**Homo sapiens Serine protease 1 (PRSS1)**

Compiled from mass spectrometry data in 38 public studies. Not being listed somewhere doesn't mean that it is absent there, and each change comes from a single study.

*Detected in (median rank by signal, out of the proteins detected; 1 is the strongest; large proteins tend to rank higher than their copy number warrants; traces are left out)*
- exocrine pancreas parenchyma  #13 of 5900 (1 study)
- exocrine pancreas  #21 of 5800 (2 studies, 2 to 40)
- pancreatic stroma  #52 of 5300 (1 study)
- intestinal organoid monolayers (Homo sapiens with microbial community)  #63 of 6300 (1 study)
- pancreas  #41 of 2600 (7 studies, 13 to 260)
- stool  #36 of 370 (1 study)
- stool microbiome (microbial community with Homo sapiens)  #50 of 720 (1 study)
- sonicate fluid  #100 of 2700 (1 study)
- feces (microbial community with Homo sapiens)  #45 of 260 (5 studies, 17 to 280)
- pancreatic duct-like organoids  #210 of 4200 (1 study)
- pancreatic islets  #260 of 5200 (2 studies, 86 to 440)
- ascending colon  #180 of 2300 (1 study)
- feces  #94 of 610 (1 study)
- intestine  #260 of 2200 (1 study)
- pancreatic stellate cells  #380 of 4200 (1 study)
- appendix  #280 of 2000 (1 study)
- pancreatic tumor  #620 of 5700 (2 studies, 580 to 650)
- thyroid  #460 of 2200 (1 study)
- seminal vesicle  #530 of 1800 (1 study)
- gut microbiome (microbial community with Homo sapiens)  #370 of 790 (1 study)
- surgical drain fluid  #560 of 1700 (1 study)
- semen  #490 of 780 (1 study)
- WI-38 cells  #980 of 2500 (1 study)
- adrenal gland  #1200 of 3600 (1 study)
- prostate  #1100 of 2500 (1 study)
- pancreatic cancer cells  #2000 of 6300 (1 study)
- tonsil  #1300 of 2200 (1 study)
- brain  #2000 of 3800 (1 study)
- SNU-C5 cells  #3000 of 8000 (1 study)
- gingival fibroblasts (Homo sapiens with Human alphaherpesvirus 1)  #2500 of 5200 (1 study)
- SNU-C5 cells (Homo sapiens with Escherichia coli)  #3500 of 9100 (1 study)
- pancreatic neuroendocrine neoplasm  #4400 of 7000 (1 study)
- PSN1 cells  #5000 of 8900 (1 study)

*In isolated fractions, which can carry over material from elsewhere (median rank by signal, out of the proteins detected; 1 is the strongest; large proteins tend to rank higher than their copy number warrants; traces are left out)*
- feces, insoluble pellet (microbial community with Homo sapiens)  #5 of 67 (1 study)
- cerebrospinal fluid, depleted of abundant proteins  #140 of 750 (1 study)
- pancreatic stellate cells, culture medium  #400 of 2100 (1 study)

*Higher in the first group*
- HSV-1 infection 48 h vs 0 h — human gingival fibroblasts cultured in vitro — 2× (n=3)
- postoperative leakage vs no leakage, day 1 after surgery — postoperative abdominal drain fluid from patients after pancreatic surgery — 15× (n=14)

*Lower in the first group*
- neoplastic parenchyma vs histologically healthy acinar parenchyma — microdissected parenchymal regions of pancreas from pancreatic ductal adenocarcinoma patients — 5.6× (n=9)
- acinar cell carcinoma vs normal — formalin-fixed paraffin-embedded pancreas tissue from people — 3.8× (n=9)
- pancreatoblastoma vs normal — formalin-fixed paraffin-embedded pancreas tissue from people — 15× (n=9)
- pancreatic ductal adenocarcinoma vs normal — formalin-fixed paraffin-embedded pancreas tissue from people — 32× (n=9)

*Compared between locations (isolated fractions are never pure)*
- ductal organoids vs exocrine tissue — Homo sapiens — 58× lower (n=2)
- islets vs exocrine tissue, non-pregnant — Homo sapiens — 10× lower (n=6)